## Human bone marrow stromal cells after 28 days of osteogenic differentiation under simulated microgravity versus static gravity control

Stromal cells from healthy donor bone marrow were differentiated toward osteoblasts for 28 days in medium containing dexamethasone, β-glycerophosphate and ascorbic acid. Some cultures were rotated on a random positioning machine, which constantly reorients the sample so that the gravity vector averages out. Others stood static next to it as controls.

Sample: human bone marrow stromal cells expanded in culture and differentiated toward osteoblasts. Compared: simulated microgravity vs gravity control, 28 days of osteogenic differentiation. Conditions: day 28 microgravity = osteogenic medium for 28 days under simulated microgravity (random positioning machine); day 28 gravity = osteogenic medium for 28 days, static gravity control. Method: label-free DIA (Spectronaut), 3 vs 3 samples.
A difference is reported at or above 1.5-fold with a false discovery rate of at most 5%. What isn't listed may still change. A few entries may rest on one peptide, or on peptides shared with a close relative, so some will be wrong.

Of 3985 proteins tested, 1 was higher and 3 lower in “day 28 microgravity” than in “day 28 gravity”.

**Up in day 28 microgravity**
Xin actin-binding repeat-containing protein 1 (XIRP1): 5x, 3/3 agree.

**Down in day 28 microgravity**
Nuclear cap-binding protein subunit 1 (NCBP1): 17x, 3/3 agree; Choline transporter-like protein 1 (SLC44A1): 4.6x, 3/3 agree; ATP synthase F(0) complex subunit a (MT-ATP6): 3.9x, 3/3 agree.

Very few proteins differ after four weeks of rotation. The choline transporter SLC44A1 and the mitochondrially encoded ATP synthase subunit MT-ATP6 are lower. XIRP1 is normally a muscle protein, and NCBP1's large fold change is unusual for a core cap-binding factor, so both should be treated with caution.